Title: Macaca fascicularis SV2A, Synaptic vesicle glycoprotein 2A

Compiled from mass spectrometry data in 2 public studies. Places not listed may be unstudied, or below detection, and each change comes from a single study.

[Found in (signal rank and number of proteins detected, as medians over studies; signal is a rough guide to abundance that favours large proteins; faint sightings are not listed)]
- cerebral cortex [#210 of 5300 (1 study)]
- spinal cord [#1100 of 5200 (1 study)]

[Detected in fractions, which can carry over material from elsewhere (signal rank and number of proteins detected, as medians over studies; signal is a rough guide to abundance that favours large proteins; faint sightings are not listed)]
- cerebral cortex, synaptosomes [#310 of 7900 (1 study)]